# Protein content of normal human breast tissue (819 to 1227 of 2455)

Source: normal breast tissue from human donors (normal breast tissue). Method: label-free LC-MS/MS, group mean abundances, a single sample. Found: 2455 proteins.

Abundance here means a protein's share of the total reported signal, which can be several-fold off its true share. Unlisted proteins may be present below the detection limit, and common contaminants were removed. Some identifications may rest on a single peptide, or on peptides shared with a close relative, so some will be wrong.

Gene	Protein	Abundance (ppm)
HINT2	Adenosine 5'-monophosphoramidase HINT2	21
SUMO2	Small ubiquitin-related modifier 2	21
RPL26	Large ribosomal subunit protein uL24	21
GMFB	Glia maturation factor beta	21
PSMC6	Proteasome 26S subunit, ATPase 6	21
FKBP1A	Peptidyl-prolyl cis-trans isomerase FKBP1A	21
ATP5PB	ATP synthase peripheral stalk subunit b, mitochondrial	21
NARS1	Asparagine--tRNA ligase, cytoplasmic	21
ITGA1	Integrin alpha-1	21
NACA	Nascent polypeptide-associated complex subunit alpha, muscle-specific form	21
COMT	Catechol O-methyltransferase	21
ITGA7	Integrin alpha-7	21
GET3	ATPase GET3	21
CD44	CD44 antigen	20
HEXB	Beta-hexosaminidase subunit beta	20
CADM1	Cell adhesion molecule 1	20
SDHB	Succinate dehydrogenase [ubiquinone] iron-sulfur subunit, mitochondrial	20
AP2M1	AP-2 complex subunit mu	20
RDH5	Retinol dehydrogenase 5	20
RAB10	Ras-related protein Rab-10	20
RNPEP	Aminopeptidase B	20
DDB1	DNA damage-binding protein 1	20
CMA1	Chymase	20
BCAM	Basal cell adhesion molecule	20
ASS1	Argininosuccinate synthase	20
HIBCH	3-hydroxyisobutyryl-CoA hydrolase, mitochondrial	20
FLOT2	Flotillin	20
FARSB	Phenylalanine--tRNA ligase beta subunit	20
TMED9	Transmembrane emp24 domain-containing protein 9	20
HSBP1	Heat shock factor-binding protein 1	20
NAP1L1	Nucleosome assembly protein 1-like 1	20
KHDRBS1	KH domain-containing, RNA-binding, signal transduction-associated protein 1	20
TPT1	Tumor protein, translationally-controlled 1	20
RPL9	Large ribosomal subunit protein uL6	20
GUSB	Beta-glucuronidase	20
REEP5	Receptor expression-enhancing protein 5	20
GBE1	1,4-alpha-glucan-branching enzyme	20
RAB2A	Ras-related protein Rab-2A	20
DDX3X	RNA helicase	20
HEBP2	Heme-binding protein 2	20
COX7A2	Cytochrome c oxidase subunit 7A2	20
AP2A2	AP-2 complex subunit alpha-2	20
ARMT1	Damage-control phosphatase ARMT1	20
PKN1	Serine/threonine-protein kinase N1	20
ATP5ME	ATP synthase F(0) complex subunit e, mitochondrial	19
NUCB2	Nucleobindin-2	19
RALA	Ras-related protein Ral-A	19
RASA1	Ras GTPase-activating protein 1	19
DNPEP	Aspartyl aminopeptidase	19
PRKAR1A	cAMP-dependent protein kinase type I-alpha regulatory subunit	19
VAMP3	Vesicle-associated membrane protein 3	19
HNRNPH3	Heterogeneous nuclear ribonucleoprotein H3	19
SLC25A24	Mitochondrial adenyl nucleotide antiporter SLC25A24	19
IGLV8-61	Immunoglobulin lambda variable 8-61	19
STOM	Stomatin	19
HEBP1	Heme-binding protein 1	19
IPO5	Importin 5	19
ENOPH1	Enolase-phosphatase E1	19
RPL18	Ribosomal protein L18	19
MTX2	Metaxin-2	19
RPL23A	Ribosomal protein L23a	19
MTARC2	Mitochondrial amidoxime reducing component 2	19
LPP	Lipoma-preferred partner	19
MAPK1	Mitogen-activated protein kinase 1	19
FSCN1	Fascin	19
BSG	Basigin	19
PARVA	Alpha-parvin	19
EPRS1	Bifunctional glutamate/proline--tRNA ligase	19
SEC11A	Signal peptidase complex catalytic subunit SEC11A	19
DDT	D-dopachrome decarboxylase	19
F8W031	DUF3456 domain-containing protein	19
NDUFV1	NADH dehydrogenase [ubiquinone] flavoprotein 1, mitochondrial	18
LMAN1	Protein ERGIC-53	18
MOGS	Mannosyl-oligosaccharide glucosidase	18
BDH2	Dehydrogenase/reductase SDR family member 6	18
BANF1	Barrier-to-autointegration factor	18
UFM1	Ubiquitin-fold modifier 1	18
GALE	UDP-glucose 4-epimerase	18
CBX3	Chromobox protein homolog 3	18
PSMC4	26S proteasome regulatory subunit 6B	18
IGHV1OR15-1	Immunoglobulin heavy variable 1/OR15-1 (non-functional)	18
THEM6	Protein THEM6	18
UBE2D3	Ubiquitin conjugating enzyme E2 D3	18
PSMA2	Proteasome subunit alpha type-2	18
PDLIM5	PDZ and LIM domain protein 5	18
TST	Thiosulfate sulfurtransferase	18
PFDN5	Prefoldin subunit 5	18
ERAP2	Endoplasmic reticulum aminopeptidase 2	18
SOD2	Superoxide dismutase [Mn], mitochondrial	18
HSPA4	Heat shock 70 kDa protein 4	18
RPS8	Small ribosomal subunit protein eS8	18
IGHV3-30-3	Immunoglobulin heavy variable 3-30-3	18
GNG12	Guanine nucleotide-binding protein G(I)/G(S)/G(O) subunit gamma-12	18
PCCA	Propionyl-CoA carboxylase alpha chain, mitochondrial	17
C4A	Complement C4-A	17
TRANK1	Tetratricopeptide repeat and ankyrin repeat containing 1	17
NONO	Non-POU domain containing octamer binding	17
ACACB	Acetyl-CoA carboxylase 2	17
PSMB3	Proteasome subunit beta type-3	17
F12	Coagulation factor XII	17
HSD17B4	Peroxisomal multifunctional enzyme type 2	17
MRC2	C-type mannose receptor 2	17
USP7	Ubiquitin carboxyl-terminal hydrolase 7	17
PSMC1	26S proteasome regulatory subunit 4	17
DNM2	Dynamin-2	17
SDHA	Succinate dehydrogenase [ubiquinone] flavoprotein subunit, mitochondrial	17
SCP2	Sterol carrier protein 2	17
GRB2	Growth factor receptor-bound protein 2	17
NANS	N-acetylneuraminate-9-phosphate synthase	17
TWF2	Twinfilin-2	17
RPL5	Large ribosomal subunit protein uL18	17
RAP1A	Ras-related protein Rap-1A	17
EWSR1	RNA-binding protein EWS	17
ATP6V1B2	V-type proton ATPase subunit B, brain isoform	17
MYADM	Myeloid-associated differentiation marker	17
COPB2	Coatomer subunit beta'	17
TUBB6	Tubulin beta-6 chain	17
PSMC5	26S proteasome regulatory subunit 8	17
ELOC	Elongin-C	17
SERPINF2	Alpha-2-antiplasmin	17
TMPO	Lamina-associated polypeptide 2, isoform alpha	16
HSPA12B	Heat shock 70 kDa protein 12B	16
ITGB2	Integrin beta	16
COLGALT1	Procollagen galactosyltransferase 1	16
EIF3H	Eukaryotic translation initiation factor 3 subunit H	16
PTPA	Serine/threonine-protein phosphatase 2A activator	16
SF3A1	Splicing factor 3A subunit 1	16
GNPDA1	Glucosamine-6-phosphate isomerase	16
ITGB5	Integrin beta-5	16
A0A590UK80	RRM domain-containing protein	16
CST3	Cystatin-C	16
RCN1	Reticulocalbin-1	16
FARP1	FERM, ARH/RhoGEF and pleckstrin domain protein 1	16
NOP56	Nucleolar protein 56	16
NSF	Vesicle-fusing ATPase	16
ARF6	ADP-ribosylation factor 6	16
FCGRT	IgG receptor FcRn large subunit p51	16
BCAT2	Branched-chain-amino-acid aminotransferase	16
RPS27A	Ubiquitin-ribosomal protein eS31 fusion protein	16
HYOU1	Hypoxia up-regulated 1	16
TKFC	Triokinase/FMN cyclase	16
HNRNPH2	Heterogeneous nuclear ribonucleoprotein H2	16
OAT	Ornithine aminotransferase, mitochondrial	16
COX6B1	Cytochrome c oxidase subunit 6B1	16
HDGF	Hepatoma-derived growth factor	15
VDAC3	Non-selective voltage-gated ion channel VDAC3	15
CARHSP1	Calcium-regulated heat-stable protein 1	15
RUVBL2	RuvB-like 2	15
TXNDC17	Thioredoxin domain-containing protein 17	15
H6PD	GDH/6PGL endoplasmic bifunctional protein	15
EIF5	Eukaryotic translation initiation factor 5	15
LPL	Lipoprotein lipase	15
PLXNB2	Plexin-B2	15
PSMB4	Proteasome subunit beta type-4	15
SEC23A	Protein transport protein Sec23A	15
USP14	Ubiquitin carboxyl-terminal hydrolase 14	15
SAMM50	Sorting and assembly machinery component 50 homolog	15
OSBP	Oxysterol-binding protein 1	15
SF3B1	Splicing factor 3B subunit 1	15
STAT3	Signal transducer and activator of transcription	15
SRSF7	Serine/arginine-rich splicing factor 7	15
IGHV3-9	Immunoglobulin heavy variable 3-9	15
DDAH2	Putative hydrolase DDAH2	15
SSR4	Translocon-associated protein subunit delta	15
KHSRP	KH-type splicing regulatory protein	15
COTL1	Coactosin-like protein	15
SYNM	Synemin	15
CSNK2A1	Casein kinase II subunit alpha	15
NDUFB4	NADH dehydrogenase [ubiquinone] 1 beta subcomplex subunit 4	15
MARCKS	Myristoylated alanine-rich C-kinase substrate	15
ITIH3	Inter-alpha-trypsin inhibitor heavy chain 3	15
PPP2CA	Serine/threonine-protein phosphatase	15
TOMM70	Mitochondrial import receptor subunit TOM70	15
CHCHD3	Coiled-coil-helix-coiled-coil-helix domain containing 3	15
OLFML1	Olfactomedin-like protein 1	15
NDUFA5	NADH dehydrogenase [ubiquinone] 1 alpha subcomplex subunit 5	15
TMCO1	Calcium load-activated calcium channel	15
ACAA1	3-ketoacyl-CoA thiolase, peroxisomal	15
MT-ATP6	ATP synthase F(0) complex subunit a	14
PAFAH1B3	Platelet-activating factor acetylhydrolase IB subunit alpha1	14
YWHAH	14-3-3 protein eta	14
FKBP2	peptidylprolyl isomerase	14
SGCG	Gamma-sarcoglycan	14
TUBB2A	Tubulin beta-2A chain	14
CYRIB	CYFIP-related Rac1 interactor B	14
PPP2R2A	Serine/threonine-protein phosphatase 2A 55 kDa regulatory subunit B alpha isoform	14
RPL31	60S ribosomal protein L31	14
AARS1	Alanine--tRNA ligase	14
LEMD2	LEM domain-containing protein 2	14
CNP	2',3'-cyclic-nucleotide 3'-phosphodiesterase	14
ATP2A2	Sarcoplasmic/endoplasmic reticulum calcium ATPase 2	14
HLA-C	HLA class I histocompatibility antigen, C alpha chain	14
GLG1	Golgi apparatus protein 1	14
HPR	Haptoglobin-related protein	14
ZYX	Zyxin	14
GNAI1	Guanine nucleotide-binding protein G(i) subunit alpha-1	14
PSMA3	Proteasome subunit alpha type-3	14
RPL36	Large ribosomal subunit protein eL36	14
UBE2I	Ubiquitin conjugating enzyme E2 I	14
PROS1	Protein S	14
ERGIC1	Endoplasmic reticulum-Golgi intermediate compartment protein 1	14
TMEM205	Transmembrane protein 205	14
OXSR1	Serine/threonine-protein kinase OSR1	14
LETM1	Mitochondrial proton/calcium exchanger protein	14
APCS	Serum amyloid P-component	14
SFXN3	Sidoreflexin	14
RTN3	Reticulon	14
ALDH16A1	Aldehyde dehydrogenase family 16 member A1	14
DCTN2	Dynactin subunit 2	14
DYNLT1	Dynein light chain Tctex-type 1	14
HDHD2	Haloacid dehalogenase-like hydrolase domain-containing protein 2	14
EIF4A2	Eukaryotic initiation factor 4A-II	14
PALM2AKAP2	PALM2-AKAP2 fusion protein	14
VARS1	Valine--tRNA ligase	14
ATP5MG	ATP synthase F(0) complex subunit g, mitochondrial	14
PARP1	Poly [ADP-ribose] polymerase 1	13
RECQL	ATP-dependent DNA helicase Q1	13
NOP58	Nucleolar protein 58	13
ERLIN2	Erlin-2	13
CORO1B	Coronin-1B	13
CD5L	CD5 antigen-like	13
TRIM25	E3 ubiquitin/ISG15 ligase TRIM25	13
CA3	Carbonic anhydrase 3	13
PSMD10	26S proteasome non-ATPase regulatory subunit 10	13
SCCPDH	Saccharopine dehydrogenase-like oxidoreductase	13
FBLN5	Fibulin 5	13
ILVBL	2-hydroxyacyl-CoA lyase 2	13
COPS3	COP9 signalosome complex subunit 3	13
CACYBP	Calcyclin-binding protein	13
SNRPD2	Small nuclear ribonucleoprotein Sm D2	13
STK4	Serine/threonine-protein kinase 4	13
EIF5B	Eukaryotic translation initiation factor 5B	13
PFDN6	Prefoldin subunit 6	13
EIF2S3	Eukaryotic translation initiation factor 2 subunit 3	13
GAR1	H/ACA ribonucleoprotein complex subunit 1	13
IGLV1-51	Immunoglobulin lambda variable 1-51	13
PDS5B	Sister chromatid cohesion protein PDS5 homolog B	13
PDLIM7	PDZ and LIM domain protein 7	13
AP3D1	AP-3 complex subunit delta	13
CYB5B	Cytochrome b5 type B	13
IPO7	Importin-7	13
GPD2	Glycerol-3-phosphate dehydrogenase, mitochondrial	13
RMDN3	Regulator of microtubule dynamics protein 3	13
GOT1	Aspartate aminotransferase, cytoplasmic	13
USO1	General vesicular transport factor p115	12
MMP14	Matrix metalloproteinase-14	12
A0A1W2PRB8	Cofactor required for Sp1 transcriptional activation subunit 6	12
TXNRD1	Thioredoxin reductase 1, cytoplasmic	12
FBP1	Fructose-1,6-bisphosphatase 1	12
OSTC	Oligosaccharyltransferase complex subunit OSTC	12
SF3B2	Splicing factor 3B subunit 2	12
DCPS	m7GpppX diphosphatase	12
APBA1	Amyloid-beta A4 precursor protein-binding family A member 1	12
CMBL	Carboxymethylenebutenolidase homolog	12
GGCT	Gamma-glutamylcyclotransferase	12
HAGH	Hydroxyacylglutathione hydrolase, mitochondrial	12
FBLN7	Fibulin-7	12
PRDX4	Peroxiredoxin-4	12
TUBB3	Tubulin beta-3 chain	12
DNM1L	Dynamin-1-like protein	12
PSMD5	26S proteasome non-ATPase regulatory subunit 5	12
STXBP3	Syntaxin-binding protein 3	12
SPATA2	Spermatogenesis-associated protein 2	12
MTPN	Myotrophin	12
HLA-A	HLA class I histocompatibility antigen, A alpha chain	12
KCNAB2	Voltage-gated potassium channel subunit beta-2	12
UCHL1	Ubiquitin carboxyl-terminal hydrolase isozyme L1	12
PGRMC1	Membrane-associated progesterone receptor component 1	12
EHD4	EH domain-containing protein 4	12
MACROH2A2	Core histone macro-H2A.2	12
TSG101	Tumor susceptibility gene 101 protein	12
EPB41L2	Erythrocyte membrane protein band 4.1 like 2	12
ANP32E	Acidic leucine-rich nuclear phosphoprotein 32 family member E	12
LONP1	Lon protease homolog, mitochondrial	12
ALDH18A1	Delta-1-pyrroline-5-carboxylate synthase	12
QDPR	Dihydropteridine reductase	11
SH3GLB2	SH3 domain containing GRB2 like, endophilin B2	11
TBCA	Tubulin-specific chaperone A	11
CD151	CD151 antigen	11
FNTA	Protein farnesyltransferase/geranylgeranyltransferase type-1 subunit alpha	11
RPL34	Large ribosomal subunit protein eL34	11
PHPT1	14 kDa phosphohistidine phosphatase	11
LIMS3	LIM and senescent cell antigen-like-containing domain protein	11
AIMP1	Aminoacyl tRNA synthase complex-interacting multifunctional protein 1	11
NIBAN1	Protein Niban 1	11
CPA3	Mast cell carboxypeptidase A	11
ISOC1	Isochorismatase domain-containing protein 1	11
METTL7A	Methyltransferase like 7A	11
TMED7	Transmembrane emp24 domain-containing protein 7	11
FERMT3	FERM domain containing kindlin 3	11
HLA-DRB1	HLA class II histocompatibility antigen, DRB1 beta chain	11
EIF4A3	Eukaryotic initiation factor 4A-III	11
CAB39	Calcium-binding protein 39	11
PPP1R14A	Protein phosphatase 1 regulatory subunit 14A	11
TRARG1	Trafficking regulator of GLUT4 1	11
ARL8B	ADP-ribosylation factor-like protein 8B	11
AK3	GTP:AMP phosphotransferase AK3, mitochondrial	11
ACP1	Low molecular weight phosphotyrosine protein phosphatase	11
PSMD7	26S proteasome non-ATPase regulatory subunit 7	11
THY1	Thy-1 cell surface antigen	11
IGHV3-64D	Immunoglobulin heavy variable 3-64D	11
NRAS	GTPase NRas	11
GLIPR2	Golgi-associated plant pathogenesis-related protein 1	11
SUN2	Sad1 and UNC84 domain containing 2	11
SCOC	Short coiled-coil protein	11
NAP1L4	Nucleosome assembly protein 1-like 4	11
AHCYL1	S-adenosylhomocysteine hydrolase-like protein 1	11
RALY	RNA-binding protein Raly	11
SPTA1	Spectrin alpha chain, erythrocytic 1	11
TSN	Translin	11
EPPK1	Epiplakin	11
GFPT1	Glutamine--fructose-6-phosphate aminotransferase [isomerizing] 1	11
DPP3	Dipeptidyl peptidase 3	11
TFG	Trafficking from ER to golgi regulator	11
SLC27A1	Long-chain fatty acid transport protein 1	11
KIF5B	Kinesin-1 heavy chain	11
STRAP	Serine-threonine kinase receptor-associated protein	11
PLCH1	1-phosphatidylinositol 4,5-bisphosphate phosphodiesterase eta-1	11
TSPYL2	Testis-specific Y-encoded-like protein 2	11
AP2A1	AP-2 complex subunit alpha-1	11
ACOT13	Acyl-coenzyme A thioesterase 13	10
ATP6V1E1	V-type proton ATPase subunit E 1	10
PPA2	Inorganic pyrophosphatase 2, mitochondrial	10
GNL1	Guanine nucleotide-binding protein-like 1	10
UBE2M	NEDD8-conjugating enzyme Ubc12	10
COX6C	Cytochrome c oxidase subunit 6C	10
PPP1R7	Protein phosphatase 1 regulatory subunit 7	10
SNU13	Ribonucloprotein	10
RPL8	Large ribosomal subunit protein uL2	10
ESYT2	Extended synaptotagmin-2	10
C7	Complement component C7	10
FTH1	Ferritin heavy chain	10
NSDHL	Sterol-4-alpha-carboxylate 3-dehydrogenase, decarboxylating	10
PTPN1	Tyrosine-protein phosphatase non-receptor type 1	10
RPS11	Small ribosomal subunit protein uS17	10
POGLUT3	Protein O-glucosyltransferase 3	10
CDIPT	CDP-diacylglycerol--inositol 3-phosphatidyltransferase	10
ADD1	Alpha-adducin	10
COLEC12	Collectin-12	10
NT5E	5'-nucleotidase	9.9
CUL1	Cullin-1	9.9
PSMC2	26S proteasome regulatory subunit 7	9.9
GSS	Glutathione synthetase	9.8
SH3GLB1	Endophilin-B1	9.8
PZP	Pregnancy zone protein	9.8
OPA1	Dynamin-like 120 kDa protein, mitochondrial	9.7
CPQ	Carboxypeptidase Q	9.7
RPL18A	Large ribosomal subunit protein eL20	9.7
OLA1	Obg-like ATPase 1	9.7
COPS5	COP9 signalosome complex subunit 5	9.6
VAPB	Vesicle-associated membrane protein-associated protein B/C	9.6
PCBD1	Pterin-4-alpha-carbinolamine dehydratase	9.6
FUBP1	Far upstream element binding protein 1	9.5
SPCS2	Signal peptidase complex subunit 2	9.5
GSR	Glutathione reductase, mitochondrial	9.4
ACOT9	Acyl-coenzyme A thioesterase 9, mitochondrial	9.4
OS9	Endoplasmic reticulum lectin	9.4
GNA11	Guanine nucleotide-binding protein subunit alpha-11	9.4
MAGED2	Melanoma-associated antigen D2	9.3
EIF3B	Eukaryotic translation initiation factor 3 subunit B	9.3
PSPC1	Paraspeckle component 1	9.3
ELAVL1	ELAV-like protein 1	9.3
MPDU1	Mannose-P-dolichol utilization defect 1 protein	9.3
SAE1	SUMO-activating enzyme subunit 1	9.2
MATR3	Matrin 3	9.2
MZB1	Marginal zone B- and B1-cell-specific protein	9.2
AGL	Glycogen debranching enzyme	9.1
RPL30	Large ribosomal subunit protein eL30	9.1
CALU	Calumenin	9.1
LRRC47	Leucine-rich repeat-containing protein 47	9.1
TUBA4A	Tubulin alpha-4A chain	9.1
PAICS	Bifunctional phosphoribosylaminoimidazole carboxylase/phosphoribosylaminoimidazole succinocarboxamide synthetase	9.1
DSP	Desmoplakin	9.1
PEPD	Peptidase D	9.1
HACD3	Very-long-chain (3R)-3-hydroxyacyl-CoA dehydratase 3	9
C8B	Complement C8 beta chain	8.9
FDPS	Farnesyl pyrophosphate synthase	8.9
RNASET2	Ribonuclease T2	8.9
MX1	Interferon-induced GTP-binding protein Mx1	8.9
NFIA	Nuclear factor 1	8.9
NMT1	Glycylpeptide N-tetradecanoyltransferase 1	8.9
NAT1	arylamine N-acetyltransferase	8.9
PUF60	Poly(U)-binding-splicing factor PUF60	8.8
NIPSNAP2	Protein NipSnap homolog 2	8.8
MPI	Mannose-6-phosphate isomerase	8.8
TPD52	Tumor protein D52	8.8
SYNJ2BP-COX16	Cytochrome c oxidase assembly protein COX16 homolog, mitochondrial	8.8
HTRA1	Serine protease HTRA1	8.8
ACAD9	Acyl-CoA dehydrogenase family member 9	8.8
STEAP4	Metalloreductase STEAP4	8.8
TSNAX	Translin-associated protein X	8.7
IAH1	Isoamyl acetate-hydrolyzing esterase 1 homolog	8.7
AKR7A2	Aflatoxin B1 aldehyde reductase member 2	8.7
POFUT1	GDP-fucose protein O-fucosyltransferase 1	8.7
ALYREF	Aly/REF export factor	8.7
UQCRFS1	Cytochrome b-c1 complex subunit Rieske, mitochondrial	8.7
EMP2	Epithelial membrane protein 2	8.7
PSIP1	PC4 and SFRS1-interacting protein	8.7
RAB3GAP2	RAB3 GTPase activating non-catalytic protein subunit 2	8.7
RBM3	RNA-binding protein 3	8.6
MTARC1	Mitochondrial amidoxime reducing component 1	8.6
LIMA1	LIM domain and actin-binding protein 1	8.6
ATP2B4	Plasma membrane calcium-transporting ATPase 4	8.6
DYNLRB1	Dynein light chain roadblock-type 1	8.6
GSPT1	Eukaryotic peptide chain release factor GTP-binding subunit ERF3A	8.6
K7EMT4	NADH dehydrogenase [ubiquinone] 1 alpha subcomplex subunit 11	8.6
H1-10	H1.10 linker histone	8.6
BCL2	Apoptosis regulator Bcl-2	8.6
MYO6	Unconventional myosin-VI	8.6